CT35055, Uncharacterized protein, isoform B in Drosophila melanogaster

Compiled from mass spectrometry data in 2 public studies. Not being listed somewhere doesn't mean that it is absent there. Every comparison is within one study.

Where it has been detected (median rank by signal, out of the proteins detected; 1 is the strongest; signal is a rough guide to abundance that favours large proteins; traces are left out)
* larva  rank 3300 of 5100 (2 studies, 3300 to 3400)
* prepupa  rank 3900 of 6900 (1 study)

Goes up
* POLγ exonuclease-deficient mtDNA mutator vs tamas wild-type control — fat body of third instar Drosophila melanogaster larvae — 3.2-fold (n=4)